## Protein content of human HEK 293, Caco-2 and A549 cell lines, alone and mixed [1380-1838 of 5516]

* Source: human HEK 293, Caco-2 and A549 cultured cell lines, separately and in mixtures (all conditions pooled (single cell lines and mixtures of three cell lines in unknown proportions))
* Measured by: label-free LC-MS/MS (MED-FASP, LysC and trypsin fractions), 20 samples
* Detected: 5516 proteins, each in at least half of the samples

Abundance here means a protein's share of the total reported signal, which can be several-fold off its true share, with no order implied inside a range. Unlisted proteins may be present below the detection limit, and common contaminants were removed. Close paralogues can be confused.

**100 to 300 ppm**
Gene	Name
ABCB6	ATP-binding cassette sub-family B member 6
ACOX1	Peroxisomal acyl-coenzyme A oxidase 1
AGL	Glycogen debranching enzyme
AIMP1	Aminoacyl tRNA synthase complex-interacting multifunctional protein 1
AKAP12	A-kinase anchor protein 12
ARPC3	Actin-related protein 2/3 complex subunit 3
ATP6V1E1	V-type proton ATPase subunit E 1
B2M	Beta-2-microglobulin
BAIAP2L1	BAR/IMD domain-containing adapter protein 2-like 1
BCAM	Basal cell adhesion molecule
CALD1	Caldesmon
CC2D1A	Coiled-coil and C2 domain-containing protein 1A
CD2AP	CD2-associated protein
CDK5RAP3	CDK5 regulatory subunit-associated protein 3
CERS2	Ceramide synthase 2
CLASP1	CLIP-associating protein 1
CLPP	ATP-dependent Clp protease proteolytic subunit, mitochondrial
CMPK1	UMP-CMP kinase
CORO7	Coronin-7
CPOX	Oxygen-dependent coproporphyrinogen-III oxidase, mitochondrial
CTBP1	C-terminal-binding protein 1
CUL1	Cullin-1
CUL2	Cullin-2
DDT/DDTL	D-dopachrome decarboxylase
DDX54	ATP-dependent RNA helicase DDX54
DHX29	ATP-dependent RNA helicase DHX29
DNAJB11	DnaJ homolog subfamily B member 11
DNAJC8	DnaJ homolog subfamily C member 8
DNM2	Dynamin-2
DYNLL1	Dynein light chain 1, cytoplasmic
EEF1E1	Eukaryotic translation elongation factor 1 epsilon-1
EIF4A2	Eukaryotic initiation factor 4A-II
ELOB	Elongin-B
ELP1	Elongator complex protein 1
EMD	Emerin
EPCAM	Epithelial cell adhesion molecule
ERGIC1	Endoplasmic reticulum-Golgi intermediate compartment protein 1
EXOSC10	Exosome complex component 10
FHL1	Four and a half LIM domains protein 1
GALE	UDP-glucose 4-epimerase
GOLM1	Golgi membrane protein 1
GTF3C1	General transcription factor 3C polypeptide 1
H3C1/H3-5	Histone H3.1
HMGB3	High mobility group protein B3
HMOX1	Heme oxygenase 1
HMOX2	Heme oxygenase 2
HNRNPH3	Heterogeneous nuclear ribonucleoprotein H3
HSD17B11	Estradiol 17-beta-dehydrogenase 11
IGF2R	Cation-independent mannose-6-phosphate receptor
IKBIP	Inhibitor of nuclear factor kappa-B kinase-interacting protein
ITGA2	Integrin alpha-2
ITGA3	Integrin alpha-3
ITPA	Inosine triphosphate pyrophosphatase
ITPR3	Inositol 1,4,5-trisphosphate-gated calcium channel ITPR3
KPNA6	Importin subunit alpha-7
LACTB2	Endoribonuclease LACTB2
LIG1	DNA ligase 1
LRRFIP1	Leucine-rich repeat flightless-interacting protein 1
MAD2L1	Mitotic spindle assembly checkpoint protein MAD2A
MAGT1	Dolichyl-diphosphooligosaccharide--protein glycosyltransferase subunit MAGT1
MRPL11	Large ribosomal subunit protein uL11m
MRPL19	Large ribosomal subunit protein bL19m
MRPL44	Large ribosomal subunit protein mL44
MT-ATP6	ATP synthase F(0) complex subunit a
MT-CO3	Cytochrome c oxidase subunit 3
MTHFD1L	Monofunctional C1-tetrahydrofolate synthase, mitochondrial
NAA25	N-alpha-acetyltransferase 25, NatB auxiliary subunit
NAPA	Alpha-soluble NSF attachment protein
NDUFAF7	Protein arginine methyltransferase NDUFAF7, mitochondrial
NDUFS7	NADH dehydrogenase [ubiquinone] iron-sulfur protein 7, mitochondrial
NDUFS8	NADH dehydrogenase [ubiquinone] iron-sulfur protein 8, mitochondrial
NIBAN2	Protein Niban 2
NIPSNAP2	Protein NipSnap homolog 2
NLE1	Notchless protein homolog 1
NME4	Nucleoside diphosphate kinase, mitochondrial
NOC2L	Nucleolar complex protein 2 homolog
NOL6	Nucleolar protein 6
NUCB1	Nucleobindin-1
NUCB2	Nucleobindin-2
NUDT19	Acyl-coenzyme A diphosphatase NUDT19
NUP88	Nuclear pore complex protein Nup88
OGA	Protein O-GlcNAcase
OGT	UDP-N-acetylglucosamine--peptide N-acetylglucosaminyltransferase 110 kDa subunit
OPA1	Dynamin-like GTPase OPA1, mitochondrial
P4HA2	Prolyl 4-hydroxylase subunit alpha-2
PAK2	Serine/threonine-protein kinase PAK 2
PDAP1	28 kDa heat- and acid-stable phosphoprotein
PGP	Glycerol-3-phosphate phosphatase
PLRG1	Pleiotropic regulator 1
PPIF	Peptidyl-prolyl cis-trans isomerase F, mitochondrial
PPP2R5D	Serine/threonine-protein phosphatase 2A 56 kDa regulatory subunit delta isoform
PPP3CA	Protein phosphatase 3 catalytic subunit alpha
PSMD10	26S proteasome non-ATPase regulatory subunit 10
PSMD4	26S proteasome non-ATPase regulatory subunit 4
PTPN1	Tyrosine-protein phosphatase non-receptor type 1
PTRH2	Peptidyl-tRNA hydrolase 2, mitochondrial
PYCR2	Pyrroline-5-carboxylate reductase 2
RAB21	Ras-related protein Rab-21
RAB3GAP2	Rab3 GTPase-activating protein non-catalytic subunit
RABGGTA	Geranylgeranyl transferase type-2 subunit alpha
RALB	Ras-related protein Ral-B
RAVER1	Ribonucleoprotein PTB-binding 1
RBM8A	RNA-binding protein 8A
RFC4	Replication factor C subunit 4
RPF2	Ribosome production factor 2 homolog
RPL36AL	Ribosomal protein eL42-like
RPL7L1	Ribosomal protein uL30-like
RPRD1B	Regulation of nuclear pre-mRNA domain-containing protein 1B
RRM2	Ribonucleoside-diphosphate reductase subunit M2
RRP1B	Ribosomal RNA processing protein 1 homolog B
SAMHD1	Deoxynucleoside triphosphate triphosphohydrolase SAMHD1
SAP18	Histone deacetylase complex subunit SAP18
SBDS	Ribosome maturation protein SBDS
SCRIB	Protein scribble homolog
SGPL1	Sphingosine-1-phosphate lyase 1
SHTN1	Shootin-1
SIN3A	Paired amphipathic helix protein Sin3a
SMCHD1	Structural maintenance of chromosomes flexible hinge domain-containing protein 1
SNRPB2	U2 small nuclear ribonucleoprotein B''
SNRPC	U1 small nuclear ribonucleoprotein C
TCEA1	Transcription elongation factor A protein 1
TFG	Protein TFG
TJP1	Tight junction protein 1
TM9SF2	Transmembrane 9 superfamily member 2
TM9SF4	Transmembrane 9 superfamily member 4
TMEM43	Transmembrane protein 43
TOR1AIP1	Torsin-1A-interacting protein 1
TST	Thiosulfate sulfurtransferase
TTN	Titin
TUBB3	Tubulin beta-3 chain
TXNDC12	Thioredoxin domain-containing protein 12
UBA6	Ubiquitin-like modifier-activating enzyme 6
UBAP2L	Ubiquitin-associated protein 2-like
UBTF	Nucleolar transcription factor 1
UFL1	E3 UFM1-protein ligase 1
USP24	Ubiquitin carboxyl-terminal hydrolase 24
USP39	Ubiquitin carboxyl-terminal hydrolase 39
VMP1	Vacuole membrane protein 1

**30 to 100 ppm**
Symbol	Name
AARS2	Alanine--tRNA ligase, mitochondrial
ABCC4	ATP-binding cassette sub-family C member 4
ABCF2	ATP-binding cassette sub-family F member 2
ABCG2	Broad substrate specificity ATP-binding cassette transporter ABCG2
ABHD10	Palmitoyl-protein thioesterase ABHD10, mitochondrial
ABHD14B	Putative protein-lysine deacylase ABHD14B
ACAA1	3-ketoacyl-CoA thiolase, peroxisomal
ACAD9	Complex I assembly factor ACAD9, mitochondrial
ACADSB	Short/branched chain specific acyl-CoA dehydrogenase, mitochondrial
ACSL4	Long-chain-fatty-acid--CoA ligase 4
ADAM10	Disintegrin and metalloproteinase domain-containing protein 10
AHCTF1	Protein ELYS
AHCYL1	S-adenosylhomocysteine hydrolase-like protein 1
AK1	Adenylate kinase isoenzyme 1
AK4	Adenylate kinase 4, mitochondrial
AK6	Adenylate kinase isoenzyme 6
ANAPC2	Anaphase-promoting complex subunit 2
ANKHD1	Ankyrin repeat and KH domain-containing protein 1
ANP32E	Acidic leucine-rich nuclear phosphoprotein 32 family member E
AQR	RNA helicase aquarius
ARL3	ADP-ribosylation factor-like protein 3
ARL6IP5	PRA1 family protein 3
ARPC5	Actin-related protein 2/3 complex subunit 5
ARSL	Arylsulfatase L
ATP1B3	Sodium/potassium-transporting ATPase subunit beta-3
ATP5ME	ATP synthase F(0) complex subunit e, mitochondrial
ATP5PF	ATP synthase peripheral stalk subunit F6, mitochondrial
ATP6V0A1	V-type proton ATPase 116 kDa subunit a 1
ATXN2L	Ataxin-2-like protein
BAG2	BAG family molecular chaperone regulator 2
BCS1L	Mitochondrial chaperone BCS1
BLMH	Bleomycin hydrolase
BMS1	Ribosome biogenesis protein BMS1 homolog
BOLA2	BolA-like protein 2
BPNT1	3'(2'),5'-bisphosphate nucleotidase 1
BRCC3	Lys-63-specific deubiquitinase BRCC36
CAMK2D	Calcium/calmodulin-dependent protein kinase type II subunit delta
CAPZA2	F-actin-capping protein subunit alpha-2
CARHSP1	Calcium-regulated heat-stable protein 1
CARM1	Histone-arginine methyltransferase CARM1
CAV1	Caveolin-1
CAVIN1	Caveolae-associated protein 1
CBX1	Chromobox protein homolog 1
CDC73	Parafibromin
CDH1	Cadherin-1
CDKN2A	Cyclin-dependent kinase inhibitor 2A
CHD1L	Chromodomain-helicase-DNA-binding protein 1-like
CIAO1	Probable cytosolic iron-sulfur protein assembly protein CIAO1
CLPB	Mitochondrial disaggregase
CLPX	ATP-dependent clpX-like chaperone, mitochondrial
CMAS	N-acylneuraminate cytidylyltransferase
CNBP	CCHC-type zinc finger nucleic acid binding protein
CNPY2	Canopy FGF signaling regulator 2
COASY	Bifunctional coenzyme A synthase
COPS3	COP9 signalosome complex subunit 3
COPS5	COP9 signalosome complex subunit 5
COPS6	COP9 signalosome complex subunit 6
COX15	Heme A synthase COX15
CPSF7	Cleavage and polyadenylation specificity factor subunit 7
CRABP2	Cellular retinoic acid-binding protein 2
CSNK2A2	Casein kinase II subunit alpha'
CSTF2	Cleavage stimulation factor subunit 2
CSTF3	Cleavage stimulation factor subunit 3
CTR9	RNA polymerase-associated protein CTR9 homolog
CTSA	Lysosomal protective protein
CYP2S1	Cytochrome P450 2S1
DAP3	Small ribosomal subunit protein mS29
DBNL	Drebrin-like protein
DCPS	m7GpppX diphosphatase
DDAH1	N(G),N(G)-dimethylarginine dimethylaminohydrolase 1
DDX50	ATP-dependent RNA helicase DDX50
DFFA	DNA fragmentation factor subunit alpha
DHX16	Pre-mRNA-splicing factor ATP-dependent RNA helicase DHX16
DIABLO	Diablo IAP-binding mitochondrial protein
DIS3	Exosome complex exonuclease RRP44
DNAJC13	DnaJ homolog subfamily C member 13
DNAJC9	DnaJ homolog subfamily C member 9
DNPH1	5-hydroxymethyl-dUMP N-hydrolase
DPAGT1	UDP-N-acetylglucosamine--dolichyl-phosphate N-acetylglucosaminephosphotransferase
DPM3	Dolichol-phosphate mannosyltransferase subunit 3
DSG2	Desmoglein-2
DTYMK	Thymidylate kinase
DUT	Deoxyuridine 5'-triphosphate nucleotidohydrolase, mitochondrial
DYNC1LI1	Cytoplasmic dynein 1 light intermediate chain 1
DYNC1LI2	Cytoplasmic dynein 1 light intermediate chain 2
ECHDC1	Ethylmalonyl-CoA decarboxylase
ECI2	Enoyl-CoA delta isomerase 2
EHD4	EH domain-containing protein 4
EIF2A	Eukaryotic translation initiation factor 2A
EIF2B1	Translation initiation factor eIF2B subunit alpha
EIF2B2	Translation initiation factor eIF2B subunit beta
EIF2B4	Translation initiation factor eIF2B subunit delta
EIF4E	Eukaryotic translation initiation factor 4E
ERG28	Ergosterol biosynthetic protein 28 homolog
ESYT2	Extended synaptotagmin-2
EXOC4	Exocyst complex component 4
EXOC7	Exocyst complex component 7
EXOSC4	Exosome complex component RRP41
EXOSC6	Exosome complex component MTR3
FAM136A	Protein FAM136A
FAM151A	Protein FAM151A
FAM162A	Protein FAM162A
FECH	Ferrochelatase, mitochondrial
FERMT2	Fermitin family homolog 2
FKBP2	Peptidyl-prolyl cis-trans isomerase FKBP2
FUBP3	Far upstream element-binding protein 3
G3BP2	Ras GTPase-activating protein-binding protein 2
GAA	Lysosomal alpha-glucosidase
GAPVD1	GTPase-activating protein and VPS9 domain-containing protein 1
GBA1	Lysosomal acid glucosylceramidase
GCLM	Glutamate--cysteine ligase regulatory subunit
GNAI3	Guanine nucleotide-binding protein G(i) subunit alpha-3
GNG12	Guanine nucleotide-binding protein G(I)/G(S)/G(O) subunit gamma-12
GNG5	Guanine nucleotide-binding protein G(I)/G(S)/G(O) subunit gamma-5
GPAA1	GPI-anchor transamidase component GPAA1
GPRC5A	Retinoic acid-induced protein 3
GRWD1	Glutamate-rich WD repeat-containing protein 1
GSTM3	Glutathione S-transferase Mu 3
H1-10	Histone H1.10
HACD2	Very-long-chain (3R)-3-hydroxyacyl-CoA dehydratase 2
HDAC2	Histone deacetylase 2
HDDC2	5'-deoxynucleotidase HDDC2
HDGFL2	Hepatoma-derived growth factor-related protein 2
HGD	Homogentisate 1,2-dioxygenase
HGH1	Protein HGH1 homolog
HGS	Hepatocyte growth factor-regulated tyrosine kinase substrate
HSBP1	Heat shock factor-binding protein 1
HTATSF1	17S U2 SnRNP complex component HTATSF1
HTRA2	Serine protease HTRA2, mitochondrial
IGF2BP2	Insulin-like growth factor 2 mRNA-binding protein 2
ILK	Scaffold protein ILK
ILVBL	2-hydroxyacyl-CoA lyase 2
IMPA1	Inositol monophosphatase 1
INTS1	Integrator complex subunit 1
IPO11	Importin-11
IVD	Isovaleryl-CoA dehydrogenase, mitochondrial
KDM3B	Lysine-specific demethylase 3B
KIFBP	KIF-binding protein
KPNA4	Importin subunit alpha-3
LANCL1	Glutathione S-transferase LANCL1
LEMD2	LEM domain-containing protein 2
LGALS1	Galectin-1
LIN7C	Protein lin-7 homolog C
LPCAT1	Lysophosphatidylcholine acyltransferase 1
LPCAT2	Lysophosphatidylcholine acyltransferase 2
LSM14A	Protein LSM14 homolog A
MAGED2	Melanoma-associated antigen D2
MANF	Mesencephalic astrocyte-derived neurotrophic factor
MAP2K1	Dual specificity mitogen-activated protein kinase kinase 1
MAT2B	Methionine adenosyltransferase 2 subunit beta
MCFD2	Multiple coagulation factor deficiency protein 2
MCMBP	Mini-chromosome maintenance complex-binding protein
MESD	LRP chaperone MESD
METAP2	Methionine aminopeptidase 2
METTL1	tRNA (guanine-N(7)-)-methyltransferase
MLKL	Mixed lineage kinase domain-like protein
MON2	Protein MON2 homolog
MPST	3-mercaptopyruvate sulfurtransferase
MRE11	Double-strand break repair protein MRE11
MRPL37	Large ribosomal subunit protein mL37
MRPL38	Large ribosomal subunit protein mL38
MRPL4	Large ribosomal subunit protein uL4m
MRPL43	Large ribosomal subunit protein mL43
MRPL45	Large ribosomal subunit protein mL45
MRPS22	Small ribosomal subunit protein mS22
MT-CO1	Cytochrome c oxidase subunit 1
MTCH1	Mitochondrial carrier homolog 1
MTDH	Protein LYRIC
MTOR	Serine/threonine-protein kinase mTOR
MTUS1	Microtubule-associated tumor suppressor 1
MTX1	Metaxin-1
MTX2	Metaxin-2
MYEF2	Myelin expression factor 2
MYO18A	Unconventional myosin-XVIIIa
NAE1	NEDD8-activating enzyme E1 regulatory subunit
NANS	N-acetylneuraminate-9-phosphate synthase
NDUFAF2	NADH dehydrogenase [ubiquinone] 1 alpha subcomplex assembly factor 2
NDUFB1	NADH dehydrogenase [ubiquinone] 1 beta subcomplex subunit 1
NDUFB10	NADH dehydrogenase [ubiquinone] 1 beta subcomplex subunit 10
NDUFB4	NADH dehydrogenase [ubiquinone] 1 beta subcomplex subunit 4
NEU1	Sialidase-1
NFS1	Cysteine desulfurase
NIFK	MKI67 FHA domain-interacting nucleolar phosphoprotein
NOL11	Nucleolar protein 11
NOP14	Nucleolar protein 14
NT5C2	Cytosolic purine 5'-nucleotidase
NUCKS1	Nuclear ubiquitous casein and cyclin-dependent kinase substrate 1
NUP214	Nuclear pore complex protein Nup214
NUP54	Nucleoporin p54
OGFR	Opioid growth factor receptor
OSBP	Oxysterol-binding protein 1
OVCA2	Esterase OVCA2
OXSR1	Serine/threonine-protein kinase OSR1
PACSIN2	Protein kinase C and casein kinase substrate in neurons protein 2
PAPSS2	Bifunctional 3'-phosphoadenosine 5'-phosphosulfate synthase 2
PCMT1	Protein-L-isoaspartate(D-aspartate) O-methyltransferase
PDCD4	Programmed cell death protein 4
PDF	Peptide deformylase, mitochondrial
PDLIM5	PDZ and LIM domain protein 5
PDXDC1	Pyridoxal-dependent decarboxylase domain-containing protein 1
PEG10	Retrotransposon-derived protein PEG10
PFDN5	Prefoldin subunit 5
PFDN6	Prefoldin subunit 6
PFN2	Profilin-2
PIGS	GPI-anchor transamidase component PIGS
PIGU	GPI-anchor transamidase component PIGU
PITPNB	Phosphatidylinositol transfer protein beta isoform
PKN1	Serine/threonine-protein kinase N1
PKN2	Serine/threonine-protein kinase N2
PLA2G4A	Cytosolic phospholipase A2
PLAA	Phospholipase A-2-activating protein
PLOD2	Procollagen-lysine,2-oxoglutarate 5-dioxygenase 2
PMPCB	Mitochondrial-processing peptidase subunit beta
PMVK	Phosphomevalonate kinase
POFUT1	GDP-fucose protein O-fucosyltransferase 1
POLR2E	DNA-directed RNA polymerases I, II, and III subunit RPABC1
POLRMT	DNA-directed RNA polymerase, mitochondrial
POMP	Proteasome maturation protein
PPAN	Suppressor of SWI4 1 homolog
PPP1R12A	Protein phosphatase 1 regulatory subunit 12A
PPP1R7	Protein phosphatase 1 regulatory subunit 7
PPP2R5E	Serine/threonine-protein phosphatase 2A 56 kDa regulatory subunit epsilon isoform
PPP4C	Serine/threonine-protein phosphatase 4 catalytic subunit
PPP5C	Serine/threonine-protein phosphatase 5
PPT1	Palmitoyl-protein thioesterase 1
PRPF4	U4/U6 small nuclear ribonucleoprotein Prp4
PRXL2A	Peroxiredoxin-like 2A
PSME4	Proteasome activator complex subunit 4
PSMG2	Proteasome assembly chaperone 2
PTBP3	Polypyrimidine tract-binding protein 3
PTK7	Inactive tyrosine-protein kinase 7
PTPA	Serine/threonine-protein phosphatase 2A activator
PTPN11	Tyrosine-protein phosphatase non-receptor type 11
PTPN23	Tyrosine-protein phosphatase non-receptor type 23
PUM3	Pumilio homolog 3
PURA	Transcriptional activator protein Pur-alpha
PYCR1	Pyrroline-5-carboxylate reductase 1, mitochondrial
QDPR	Dihydropteridine reductase
RAB35	Ras-related protein Rab-35
RAB8A	Ras-related protein Rab-8A
RAD23A	UV excision repair protein RAD23 homolog A
RBM12	RNA-binding protein 12
RBM28	RNA-binding protein 28
RBM42	RNA-binding protein 42
RDH11	Retinol dehydrogenase 11
RELA	Transcription factor p65
RIF1	Telomere-associated protein RIF1
RNPS1	RNA-binding protein with serine-rich domain 1
RO60	RNA-binding protein RO60
RPS27L	Ribosomal protein eS27-like
RPS29	Small ribosomal subunit protein uS14
RRP9	U3 small nucleolar RNA-interacting protein 2
SCARB1	Scavenger receptor class B member 1
SCD5	Stearoyl-CoA desaturase 5
SEC13	Protein SEC13 homolog
SEC23B	Protein transport protein Sec23B
SEC24A	Protein transport protein Sec24A
SERPINB6	Serpin B6
SF3A2	Splicing factor 3A subunit 2
SF3B4	Splicing factor 3B subunit 4
SFXN3	Sideroflexin-3
SH3BGRL3	SH3 domain-binding glutamic acid-rich-like protein 3
SHPK	Sedoheptulokinase
SIGMAR1	Sigma non-opioid intracellular receptor 1
SKIC3	Superkiller complex protein 3
SLC12A4/SLC12A6	Solute carrier family 12 member 4
SLC35F6	Solute carrier family 35 member F6
SNRPE	Small nuclear ribonucleoprotein E
SNW1	SNW domain-containing protein 1
SNX1	Sorting nexin-1
SNX12	Sorting nexin-12
SNX5	Sorting nexin-5
SNX6	Sorting nexin-6
SORD	Sorbitol dehydrogenase
SPATS2L	SPATS2-like protein
SPCS3	Signal peptidase complex subunit 3
SPG7	Mitochondrial inner membrane m-AAA protease component paraplegin
STAG2	Cohesin subunit SA-2
STAT3	Signal transducer and activator of transcription 3
STAU1	Double-stranded RNA-binding protein Staufen homolog 1
STIM1	Stromal interaction molecule 1
SUPV3L1	ATP-dependent RNA helicase SUPV3L1, mitochondrial
SYAP1	Synapse-associated protein 1
TACO1	Translational activator of cytochrome c oxidase 1
TAOK3	Serine/threonine-protein kinase TAO3
TBL2	Transducin beta-like protein 2
TCAF1	TRPM8 channel-associated factor 1
TES	Testin
THOC1	THO complex subunit 1
THOP1	Thimet oligopeptidase
TIMM13	Mitochondrial import inner membrane translocase subunit Tim13
TMED7/TICAM2	Transmembrane emp24 domain-containing protein 7
TMTC3	Protein O-mannosyl-transferase TMTC3
TNS3	Tensin-3
TRAM1	Translocating chain-associated membrane protein 1
TRIP12	E3 ubiquitin-protein ligase TRIP12
TRIP13	Pachytene checkpoint protein 2 homolog
TSG101	Tumor susceptibility gene 101 protein
TSR1	Pre-rRNA-processing protein TSR1 homolog
TUBB4A	Tubulin beta-4A chain
TUBG1/TUBG2	Tubulin gamma-1 chain
TXNDC17	Thioredoxin domain-containing protein 17
U2AF1	Splicing factor U2AF 35 kDa subunit
UBE2O	(E3-independent) E2 ubiquitin-conjugating enzyme
UBQLN2	Ubiquilin-2
UBQLN4	Ubiquilin-4
UCHL5	Ubiquitin carboxyl-terminal hydrolase isozyme L5
UQCRB	Cytochrome b-c1 complex subunit 7
UQCRQ	Cytochrome b-c1 complex subunit 8
URB1	Nucleolar pre-ribosomal-associated protein 1
USP10	Ubiquitin carboxyl-terminal hydrolase 10
UTP6	U3 small nucleolar RNA-associated protein 6 homolog
VAMP3/VAMP2	Vesicle-associated membrane protein 3
VBP1	Prefoldin subunit 3
VTA1	Vacuolar protein sorting-associated protein VTA1 homolog
WASHC4	WASH complex subunit 4
WASHC5	WASH complex subunit 5
WDR75	WD repeat-containing protein 75
XAB2	Pre-mRNA-splicing factor SYF1
ZNF207	BUB3-interacting and GLEBS motif-containing protein ZNF207
ZW10	Centromere/kinetochore protein zw10 homolog